# Proteins in nuclei of human HCT116 Ki-67-AID colorectal cancer cells at the G1/S boundary (rows 1–212 of 4682)

HCT116 colorectal cancer cells had endogenous Ki-67 tagged with an auxin-inducible degron. In this system a doxycycline-inducible plant F-box protein, OsTIR1, targets the tagged protein for rapid destruction once auxin is added. These cells were given doxycycline and arrested at the G1/S boundary with a thymidine block, but received no auxin, so Ki-67 stayed intact. Nuclei were then isolated and their proteins separated on a gel in several fractions before analysis.

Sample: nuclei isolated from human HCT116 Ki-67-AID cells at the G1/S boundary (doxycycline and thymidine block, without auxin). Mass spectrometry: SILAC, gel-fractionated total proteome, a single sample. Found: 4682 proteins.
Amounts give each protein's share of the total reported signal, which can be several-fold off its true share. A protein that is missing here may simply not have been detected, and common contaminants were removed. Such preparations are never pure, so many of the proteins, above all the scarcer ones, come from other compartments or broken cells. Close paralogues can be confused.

| gene name | accession | protein name | amount (%) | annotated in |
| --- | --- | --- | --- | --- |
| KRT8 | P05787 | Keratin, type II cytoskeletal 8 | 4.5 | cytoplasm and nucleus |
| ACTG1 | P63261 | Actin, cytoplasmic 2 | 3.1 | cytoplasm and cytoskeleton |
| PLEC | Q15149 | Plectin | 3.1 | cytoplasm and cytoskeleton |
| KRT18 | P05783 | Keratin, type I cytoskeletal 18 | 2.3 | nucleus and cytoplasm |
| HSPD1 | P10809 | 60 kDa heat shock protein, mitochondrial | 2 | mitochondrion |
| H2BC21/H2BC3/H2BC17/… | Q16778 | Histone H2B type 2-E | 1.9 | nucleus and chromosome |
| ATP5F1A | P25705 | ATP synthase F(1) complex subunit alpha, mitochondrial | 1.5 | mitochondrion and cell membrane |
| KRT19 | P08727 | Keratin, type I cytoskeletal 19 | 1.5 |  |
| ATP5F1B | P06576 | ATP synthase F(1) complex subunit beta, mitochondrial | 1.2 | mitochondrion |
| ANXA2/ANXA2P2 | P07355 | Annexin A2 | 1.1 | secreted and extracellular space |
| PRKDC | P78527 | DNA-dependent protein kinase catalytic subunit | 0.98 | nucleus and nucleolus |
| LMNA | P02545 | Prelamin-A/C | 0.86 | nucleus and nucleoplasm |
| DSC2 | Q02487 | Desmocollin-2 | 0.84 | cell membrane and cell junction |
| EZR | P15311 | Ezrin | 0.83 | apical cell membrane and cell projection |
| HSPA9 | P38646 | Stress-70 protein, mitochondrial | 0.8 | mitochondrion and nucleus |
| HSPA5 | P11021 | Endoplasmic reticulum chaperone BiP | 0.77 | endoplasmic reticulum and melanosome |
| H4C1 | P62805 | Histone H4 | 0.75 | nucleus and chromosome |
| PTBP1 | P26599 | Polypyrimidine tract-binding protein 1 | 0.74 | nucleus |
| PHB2 | Q99623 | Prohibitin-2 | 0.62 | mitochondrion and cytoplasm |
| NPM1 | P06748 | Nucleophosmin | 0.55 | nucleus and nucleolus |
| HNRNPA1 | P09651 | Heterogeneous nuclear ribonucleoprotein A1 | 0.55 | nucleus and cytoplasm |
| H2AC6/H2AC25/H2AC4 | Q93077 | Histone H2A type 1-C | 0.54 | nucleus and chromosome |
| MDH2 | P40926 | Malate dehydrogenase, mitochondrial | 0.54 | mitochondrion |
| HSP90B1 | P14625 | Endoplasmin | 0.53 | endoplasmic reticulum and sarcoplasmic reticulum lumen |
| LRPPRC | P42704 | Leucine-rich PPR motif-containing protein, mitochondrial | 0.49 | mitochondrion and nucleus |
| PHB1 | P35232 | Prohibitin 1 | 0.46 | mitochondrion and nucleus |
| H3C1/H3-4/H3-5 | P68431 | Histone H3.1 | 0.46 | nucleus and chromosome |
| MYH9 | P35579 | Myosin-9 | 0.45 | cytoplasm and cytoskeleton |
| HNRNPA2B1 | P22626 | Heterogeneous nuclear ribonucleoproteins A2/B1 | 0.44 | nucleus and nucleoplasm |
| DDX5 | P17844 | Probable ATP-dependent RNA helicase DDX5 | 0.42 | nucleus and nucleolus |
| RPN1 | P04843 | Dolichyl-diphosphooligosaccharide--protein glycosyltransferase subunit 1 | 0.41 | endoplasmic reticulum and melanosome |
| PDIA3 | P30101 | Protein disulfide-isomerase A3 | 0.39 | endoplasmic reticulum and melanosome |
| EEF1A1/EEF1A1P5 | P68104 | Elongation factor 1-alpha 1 | 0.38 | cytoplasm and nucleus |
| SLC25A5 | P05141 | ADP/ATP translocase 2 | 0.36 | mitochondrion and membrane |
| CLTC | Q00610 | Clathrin heavy chain 1 | 0.36 | cytoplasmic vesicle membrane and membrane |
| HSPA8 | P11142 | Heat shock cognate 71 kDa protein | 0.35 | cytoplasm and melanosome |
| SNRNP200 | O75643 | U5 small nuclear ribonucleoprotein 200 kDa helicase | 0.32 | nucleus |
| GANAB | Q14697 | Neutral alpha-glucosidase AB | 0.32 | endoplasmic reticulum and Golgi |
| HNRNPC | P07910 | Heterogeneous nuclear ribonucleoproteins C1/C2 | 0.32 | nucleus |
| HSP90AA1 | P07900 | Heat shock protein HSP 90-alpha | 0.31 | nucleus and cytoplasm |
| MATR3 | P43243 | Matrin-3 | 0.31 | nucleus |
| HNRNPK | P61978 | Heterogeneous nuclear ribonucleoprotein K | 0.31 | cytoplasm and nucleus |
| GAPDH | P04406 | Glyceraldehyde-3-phosphate dehydrogenase | 0.31 | cytoplasm and cytosol |
| SLC3A2 | P08195 | Amino acid transporter heavy chain SLC3A2 | 0.3 | apical cell membrane and cell membrane |
| NONO | Q15233 | Non-POU domain-containing octamer-binding protein | 0.29 | nucleus and nucleolus |
| HNRNPH1 | P31943 | Heterogeneous nuclear ribonucleoprotein H | 0.29 | nucleus and nucleoplasm |
| P4HB | P07237 | Protein disulfide-isomerase | 0.28 | endoplasmic reticulum and melanosome |
| ACTN4 | O43707 | Alpha-actinin-4 | 0.28 | nucleus and cytoplasm |
| DHX9 | Q08211 | ATP-dependent RNA helicase A | 0.27 | nucleus and nucleoplasm |
| PRPF8 | Q6P2Q9 | Pre-mRNA-processing-splicing factor 8 | 0.27 | nucleus |
| HNRNPM | P52272 | Heterogeneous nuclear ribonucleoprotein M | 0.27 | nucleus and nucleolus |
| DYNC1H1 | Q14204 | Cytoplasmic dynein 1 heavy chain 1 | 0.27 | cytoplasm and cytoskeleton |
| ITPR3 | Q14573 | Inositol 1,4,5-trisphosphate-gated calcium channel ITPR3 | 0.26 | endoplasmic reticulum and cytoplasmic vesicle |
| AHNAK | Q09666 | Neuroblast differentiation-associated protein AHNAK | 0.25 | nucleus |
| RPL4 | P36578 | Large ribosomal subunit protein uL4 | 0.25 | cytoplasm |
| RPN2 | P04844 | Dolichyl-diphosphooligosaccharide--protein glycosyltransferase subunit 2 | 0.25 | endoplasmic reticulum |
| VDAC1 | P21796 | Non-selective voltage-gated ion channel VDAC1 | 0.24 | mitochondrion and cell membrane |
| DDX21 | Q9NR30 | Nucleolar RNA helicase 2 | 0.24 | nucleus and nucleolus |
| PRDX3 | P30048 | Thioredoxin-dependent peroxide reductase, mitochondrial | 0.24 | mitochondrion and cytoplasm |
| JUP | P14923 | Junction plakoglobin | 0.23 | cell junction and adherens junction |
| CS | O75390 | Citrate synthase, mitochondrial | 0.23 | mitochondrion |
| TUBB4B | P68371 | Tubulin beta-4B chain | 0.23 | cytoplasm and cytoskeleton |
| ACADVL | P49748 | Very long-chain specific acyl-CoA dehydrogenase, mitochondrial | 0.23 | mitochondrion |
| PKM | P14618 | Pyruvate kinase PKM | 0.22 | cytoplasm and nucleus |
| SERPINH1 | P50454 | Serpin H1 | 0.21 | endoplasmic reticulum |
| SFPQ | P23246 | Splicing factor, proline- and glutamine-rich | 0.21 | nucleus and cytoplasm |
| ATP1A1 | P05023 | Sodium/potassium-transporting ATPase subunit alpha-1 | 0.21 | cell membrane and basolateral cell membrane |
| LMNB1 | P20700 | Lamin-B1 | 0.2 | nucleus |
| CKAP4 | Q07065 | Cytoskeleton-associated protein 4 | 0.2 | endoplasmic reticulum and cell membrane |
| DDX39B | Q13838 | Spliceosome RNA helicase DDX39B | 0.2 | nucleus and cytoplasm |
| RCC1 | P18754 | Regulator of chromosome condensation | 0.19 | nucleus and chromosome |
| LMNB2 | Q03252 | Lamin-B2 | 0.19 | nucleus |
| ILF3 | Q12906 | Interleukin enhancer-binding factor 3 | 0.19 | nucleus and nucleolus |
| SPTAN1 | Q13813 | Spectrin alpha chain, non-erythrocytic 1 | 0.19 | cytoplasm and cytoskeleton |
| RPL6 | Q02878 | Large ribosomal subunit protein eL6 | 0.18 | cytoplasm and cytosol |
| LRRC59 | Q96AG4 | Leucine-rich repeat-containing protein 59 | 0.18 | microsome membrane and endoplasmic reticulum |
| PDIA6 | Q15084 | Protein disulfide-isomerase A6 | 0.18 | endoplasmic reticulum and cell membrane |
| NOP58 | Q9Y2X3 | Nucleolar protein 58 | 0.18 | nucleus and nucleolus |
| ILF2 | Q12905 | Interleukin enhancer-binding factor 2 | 0.18 | nucleus and nucleolus |
| CTNND1 | O60716 | Catenin delta-1 | 0.18 | cell junction and adherens junction |
| TUBA1B | P68363 | Tubulin alpha-1B chain | 0.18 | cytoplasm and cytoskeleton |
| SHMT2 | P34897 | Serine hydroxymethyltransferase, mitochondrial | 0.18 | mitochondrion and cytoplasm |
| HADHA | P40939 | Trifunctional enzyme subunit alpha, mitochondrial | 0.18 | mitochondrion |
| UQCRC1 | P31930 | Cytochrome b-c1 complex subunit 1, mitochondrial | 0.17 | mitochondrion |
| HEATR1 | Q9H583 | HEAT repeat-containing protein 1 | 0.17 | nucleus and nucleolus |
| HSD17B10 | Q99714 | 3-hydroxyacyl-CoA dehydrogenase type-2 | 0.17 | mitochondrion |
| TUFM | P49411 | Elongation factor Tu, mitochondrial | 0.17 | mitochondrion |
| CHD4 | Q14839 | Chromodomain-helicase-DNA-binding protein 4 | 0.17 | nucleus and cytoplasm |
| HNRNPU | Q00839 | Heterogeneous nuclear ribonucleoprotein U | 0.17 | nucleus and chromosome |
| TPR | P12270 | Nucleoprotein TPR | 0.16 | nucleus and nuclear pore complex |
| RPS27A/UBA52/UBB/… | P62979 | Ubiquitin-ribosomal protein eS31 fusion protein | 0.16 | cytoplasm and nucleus |
| CPOX | P36551 | Oxygen-dependent coproporphyrinogen-III oxidase, mitochondrial | 0.16 | mitochondrion |
| DSP | P15924 | Desmoplakin | 0.16 | cell junction and desmosome |
| UQCRC2 | P22695 | Cytochrome b-c1 complex subunit 2, mitochondrial | 0.16 | mitochondrion |
| FBL | P22087 | rRNA 2'-O-methyltransferase fibrillarin | 0.16 | nucleus and nucleolus |
| MYBBP1A | Q9BQG0 | Myb-binding protein 1A | 0.16 | cytoplasm and nucleus |
| GPD2 | P43304 | Glycerol-3-phosphate dehydrogenase, mitochondrial | 0.15 | mitochondrion |
| EEF1G | P26641 | Elongation factor 1-gamma | 0.15 |  |
| RPSA | P08865 | Small ribosomal subunit protein uS2 | 0.15 | cell membrane and cytoplasm |
| TRAP1 | Q12931 | Heat shock protein 75 kDa, mitochondrial | 0.15 | mitochondrion |
| SYNCRIP | O60506 | Heterogeneous nuclear ribonucleoprotein Q | 0.15 | cytoplasm and microsome |
| HSPE1 | P61604 | 10 kDa heat shock protein, mitochondrial | 0.15 | mitochondrion |
| NOP56 | O00567 | Nucleolar protein 56 | 0.15 | nucleus and nucleolus |
| MYOF | Q9NZM1 | Myoferlin | 0.15 | cell membrane and nucleus |
| CYC1 | P08574 | Cytochrome c1, heme protein, mitochondrial | 0.14 | mitochondrion |
| DLD | P09622 | Dihydrolipoyl dehydrogenase, mitochondrial | 0.14 | mitochondrion and nucleus |
| HLA-C | P10321 | HLA class I histocompatibility antigen, C alpha chain | 0.14 | cell membrane and endoplasmic reticulum |
| KHSRP | Q92945 | Far upstream element-binding protein 2 | 0.14 | nucleus and cytoplasm |
| SLC1A5 | Q15758 | Neutral amino acid transporter B(0) | 0.14 | cell membrane and melanosome |
| GCN1 | Q92616 | Stalled ribosome sensor GCN1 | 0.14 | cytoplasm |
| ADAR | P55265 | Double-stranded RNA-specific adenosine deaminase | 0.14 | cytoplasm and nucleus |
| CYB5B | O43169 | Cytochrome b5 type B | 0.14 | mitochondrion |
| FLNA | P21333 | Filamin-A | 0.14 | cytoplasm and cell cortex |
| XRCC6 | P12956 | X-ray repair cross-complementing protein 6 | 0.14 | nucleus and chromosome |
| KPNB1 | Q14974 | Importin subunit beta-1 | 0.14 | cytoplasm and nucleus |
| MACROH2A1 | O75367 | Core histone macro-H2A.1 | 0.13 | nucleus and chromosome |
| PYCR1 | P32322 | Pyrroline-5-carboxylate reductase 1, mitochondrial | 0.13 | mitochondrion |
| SURF4 | O15260 | Surfeit locus protein 4 | 0.13 | endoplasmic reticulum and Golgi |
| XRCC5 | P13010 | X-ray repair cross-complementing protein 5 | 0.13 | nucleus and nucleolus |
| RPS3 | P23396 | Small ribosomal subunit protein uS3 | 0.13 | cytoplasm and nucleus |
| HNRNPL | P14866 | Heterogeneous nuclear ribonucleoprotein L | 0.13 | nucleus and nucleoplasm |
| SLC25A3 | Q00325 | Solute carrier family 25 member 3 | 0.13 | mitochondrion |
| RANBP2 | P49792 | E3 SUMO-protein ligase RanBP2 | 0.13 | nucleus and nuclear pore complex |
| HYOU1 | Q9Y4L1 | Hypoxia up-regulated protein 1 | 0.13 | endoplasmic reticulum |
| SPTBN1 | Q01082 | Spectrin beta chain, non-erythrocytic 1 | 0.13 | cytoplasm and cytoskeleton |
| NUMA1 | Q14980 | Nuclear mitotic apparatus protein 1 | 0.13 | nucleus and nucleoplasm |
| CTNNB1 | P35222 | Catenin beta-1 | 0.13 | cytoplasm and nucleus |
| RPL7 | P18124 | Large ribosomal subunit protein uL30 | 0.12 | cytoplasm |
| EIF4A1 | P60842 | Eukaryotic initiation factor 4A-I | 0.12 | cytoplasm and perinuclear region |
| RSL1D1 | O76021 | Ribosomal L1 domain-containing protein 1 | 0.12 | nucleus and nucleolus |
| ITGB4 | P16144 | Integrin beta-4 | 0.12 | cell membrane and cell junction |
| IQGAP1 | P46940 | Ras GTPase-activating-like protein IQGAP1 | 0.12 | cell membrane and nucleus |
| NUP205 | Q92621 | Nuclear pore complex protein Nup205 | 0.12 | nucleus and nuclear pore complex |
| HNRNPF | P52597 | Heterogeneous nuclear ribonucleoprotein F | 0.12 | nucleus and nucleoplasm |
| FASN | P49327 | Fatty acid synthase | 0.12 | cytoplasm and melanosome |
| RPL12 | P30050 | Large ribosomal subunit protein uL11 | 0.12 | cytoplasm |
| RRBP1 | Q9P2E9 | Ribosome-binding protein 1 | 0.12 | endoplasmic reticulum |
| SF3B1 | O75533 | Splicing factor 3B subunit 1 | 0.12 | nucleus |
| RPS4X | P62701 | Small ribosomal subunit protein eS4, X isoform | 0.12 | cytoplasm and nucleus |
| NUP210 | Q8TEM1 | Nuclear pore membrane glycoprotein 210 | 0.12 | nucleus and nuclear pore complex |
| MTCH2 | Q9Y6C9 | Mitochondrial carrier homolog 2 | 0.11 | mitochondrion |
| MCM7 | P33993 | DNA replication licensing factor MCM7 | 0.11 | nucleus and chromosome |
| PCK2 | Q16822 | Phosphoenolpyruvate carboxykinase [GTP], mitochondrial | 0.11 | mitochondrion |
| SLC25A6 | P12236 | ADP/ATP translocase 3 | 0.11 | mitochondrion and membrane |
| ENO1 | P06733 | Alpha-enolase | 0.11 | cytoplasm and cell membrane |
| HNRNPR | O43390 | Heterogeneous nuclear ribonucleoprotein R | 0.11 | nucleus and microsome |
| SF3B3 | Q15393 | Splicing factor 3B subunit 3 | 0.11 | nucleus |
| VDAC2 | P45880 | Non-selective voltage-gated ion channel VDAC2 | 0.11 | mitochondrion and membrane |
| HNRNPA3 | P51991 | Heterogeneous nuclear ribonucleoprotein A3 | 0.11 | nucleus |
| ANXA1 | P04083 | Annexin A1 | 0.11 | nucleus and cytoplasm |
| DDOST | P39656 | Dolichyl-diphosphooligosaccharide--protein glycosyltransferase 48 kDa subunit | 0.11 | endoplasmic reticulum |
| TMPO | P42166 | Lamina-associated polypeptide 2, isoform alpha | 0.11 | nucleus and chromosome |
| ATP5PO | P48047 | ATP synthase peripheral stalk subunit OSCP, mitochondrial | 0.11 | mitochondrion |
| PDCD11 | Q14690 | Protein RRP5 homolog | 0.11 | nucleus and nucleolus |
| ATP2A2 | P16615 | Sarcoplasmic/endoplasmic reticulum calcium ATPase 2 | 0.11 | endoplasmic reticulum and sarcoplasmic reticulum membrane |
| PRDX1 | Q06830 | Peroxiredoxin-1 | 0.11 | cytoplasm and melanosome |
| RACK1 | P63244 | Small ribosomal subunit protein RACK1 | 0.11 | cell membrane and cytoplasm |
| ALDH18A1 | P54886 | Delta-1-pyrroline-5-carboxylate synthase | 0.1 | mitochondrion |
| TBL3 | Q12788 | Transducin beta-like protein 3 | 0.1 | nucleus and nucleolus |
| GLUD1/GLUD2 | P00367 | Glutamate dehydrogenase 1, mitochondrial | 0.1 | mitochondrion and endoplasmic reticulum |
| TFRC | P02786 | Transferrin receptor protein 1 | 0.1 | cell membrane and melanosome |
| C1QBP | Q07021 | Complement component 1 Q subcomponent-binding protein, mitochondrial | 0.1 | mitochondrion and nucleus |
| ITGB1 | P05556 | Integrin beta-1 | 0.1 | cell membrane and cell projection |
| ALYREF | Q86V81 | THO complex subunit 4 | 0.099 | nucleus and cytoplasm |
| CTNNA1 | P35221 | Catenin alpha-1 | 0.098 | cytoplasm and cytoskeleton |
| RPL5 | P46777 | Large ribosomal subunit protein uL18 | 0.098 | cytoplasm and nucleus |
| MT-CO2 | P00403 | Cytochrome c oxidase subunit 2 | 0.098 | mitochondrion |
| STOML2 | Q9UJZ1 | Stomatin-like protein 2, mitochondrial | 0.098 | cell membrane and mitochondrion |
| SNRPB/SNRPN | P14678 | Small nuclear ribonucleoprotein-associated proteins B and B' | 0.098 | cytoplasm and cytosol |
| VCP | P55072 | Transitional endoplasmic reticulum ATPase | 0.097 | cytoplasm and cytosol |
| APMAP | Q9HDC9 | Adipocyte plasma membrane-associated protein | 0.097 | membrane |
| SDHA | P31040 | Succinate dehydrogenase [ubiquinone] flavoprotein subunit, mitochondrial | 0.096 | mitochondrion |
| RAN | P62826 | GTP-binding nuclear protein Ran | 0.096 | nucleus and cytoplasm |
| PRPF19 | Q9UMS4 | Pre-mRNA-processing factor 19 | 0.096 | nucleus and nucleoplasm |
| WDR36 | Q8NI36 | WD repeat-containing protein 36 | 0.094 | nucleus and nucleolus |
| RPL18 | Q07020 | Large ribosomal subunit protein eL18 | 0.094 | cytoplasm and cytosol |
| DDX3X/DDX3Y | O00571 | ATP-dependent RNA helicase DDX3X | 0.094 | cell membrane and nucleus |
| SND1 | Q7KZF4 | Staphylococcal nuclease domain-containing protein 1 | 0.094 | cytoplasm and nucleus |
| ETFA | P13804 | Electron transfer flavoprotein subunit alpha, mitochondrial | 0.093 | mitochondrion |
| NAT10 | Q9H0A0 | RNA cytidine acetyltransferase | 0.092 | nucleus and nucleolus |
| HSPA1B/HSPA1A | P0DMV9 | Heat shock 70 kDa protein 1B | 0.092 | cytoplasm and cytoskeleton |
| STIM2 | Q9P246 | Stromal interaction molecule 2 | 0.092 | endoplasmic reticulum |
| PARP1 | P09874 | Poly [ADP-ribose] polymerase 1 | 0.091 | chromosome and nucleus |
| MSN | P26038 | Moesin | 0.091 | cell membrane and cytoplasm |
| HSD17B4 | P51659 | Peroxisomal multifunctional enzyme type 2 | 0.09 | peroxisome |
| ELAVL1 | Q15717 | ELAV-like protein 1 | 0.09 | cytoplasm and nucleus |
| SSBP1 | Q04837 | Single-stranded DNA-binding protein, mitochondrial | 0.09 | mitochondrion |
| DHX15 | O43143 | ATP-dependent RNA helicase DHX15 | 0.089 | nucleus and nucleolus |
| RPS8 | P62241 | Small ribosomal subunit protein eS8 | 0.089 | cytoplasm and membrane |
| TOMM70 | O94826 | Mitochondrial import receptor subunit TOM70 | 0.089 | mitochondrion |
| CYB5R3 | P00387 | NADH-cytochrome b5 reductase 3 | 0.087 | endoplasmic reticulum and mitochondrion |
| NUP160 | Q12769 | Nuclear pore complex protein Nup160 | 0.087 | nucleus and nuclear pore complex |
| UQCRFS1 | P47985 | Cytochrome b-c1 complex subunit Rieske, mitochondrial | 0.086 | mitochondrion |
| MCM3 | P25205 | DNA replication licensing factor MCM3 | 0.086 | nucleus and chromosome |
| FLNB | O75369 | Filamin-B | 0.086 | cytoplasm and cell cortex |
| HSP90AB1 | P08238 | Heat shock protein HSP 90-beta | 0.085 | cytoplasm and melanosome |
| SEPTIN2 | Q15019 | Septin-2 | 0.084 | cytoplasm and cytoskeleton |
| H2AZ2/H2AZ1 | Q71UI9 | Histone H2A.V | 0.084 | nucleus and chromosome |
| PCBP1 | Q15365 | Poly(rC)-binding protein 1 | 0.083 | nucleus and cytoplasm |
| ATAD3A | Q9NVI7 | ATPase family AAA domain-containing protein 3A | 0.083 | mitochondrion |
| SSRP1 | Q08945 | FACT complex subunit SSRP1 | 0.083 | nucleus and nucleolus |
| DHX30 | Q7L2E3 | ATP-dependent RNA helicase DHX30 | 0.083 | cytoplasm and mitochondrion |
| SEPTIN9 | Q9UHD8 | Septin-9 | 0.083 | cytoplasm and cytoskeleton |
| EFTUD2 | Q15029 | 116 kDa U5 small nuclear ribonucleoprotein component | 0.081 | nucleus |
| NDUFS1 | P28331 | NADH-ubiquinone oxidoreductase 75 kDa subunit, mitochondrial | 0.081 | mitochondrion |
| SMARCA5 | O60264 | SWI/SNF-related matrix-associated actin-dependent regulator of chromatin subfamily A member 5 | 0.081 | nucleus and chromosome |
| NUP155 | O75694 | Nuclear pore complex protein Nup155 | 0.081 | nucleus and nuclear pore complex |
| SUPT16H | Q9Y5B9 | FACT complex subunit SPT16 | 0.081 | nucleus and chromosome |
| SEC11A | P67812 | Signal peptidase complex catalytic subunit SEC11A | 0.081 | endoplasmic reticulum |
| PCBP2 | Q15366 | Poly(rC)-binding protein 2 | 0.08 | nucleus and cytoplasm |
| NDUFS3 | O75489 | NADH dehydrogenase [ubiquinone] iron-sulfur protein 3, mitochondrial | 0.08 | mitochondrion |
| ALDOA | P04075 | Fructose-bisphosphate aldolase A | 0.08 | cytoplasm and myofibril |

Histones, lamin A/C, DNA-PKcs, nucleophosmin and many hnRNPs and splicing factors reflect nuclear content. Abundant cytoplasmic, mitochondrial and endoplasmic reticulum proteins also rank high, including keratins 8, 18 and 19, ATP synthase subunits and BiP, so this nuclear preparation is a crude fraction. The keratins are the cells' own epithelial filaments, which are typical of colorectal carcinoma lines.